# ME2 (Malic enzyme), Canis lupus

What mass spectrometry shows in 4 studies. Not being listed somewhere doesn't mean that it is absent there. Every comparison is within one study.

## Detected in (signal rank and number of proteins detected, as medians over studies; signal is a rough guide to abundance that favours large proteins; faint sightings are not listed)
• MDCK cells (Canis lupus familiaris with Influenza A virus) | #800 of 1300 (1 study)
• SI-6 cells (Canis lupus familiaris with Influenza A virus) | #930 of 1300 (1 study)
• mammary tumor | #1200 of 2000 (1 study)
• endothelial colony-forming cells | #2300 of 7200 (1 study)

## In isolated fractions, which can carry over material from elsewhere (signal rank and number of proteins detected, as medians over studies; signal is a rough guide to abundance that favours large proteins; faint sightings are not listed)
• duodenum, mucus | #200 of 3300 (1 study)
• ileum, mucus | #220 of 3100 (1 study)
• jejunum, mucus | #240 of 3500 (1 study)
• cecum, mucus | #230 of 2700 (1 study)
• distal colon, mucus | #300 of 3600 (1 study)
• proximal colon, mucus | #300 of 3200 (1 study)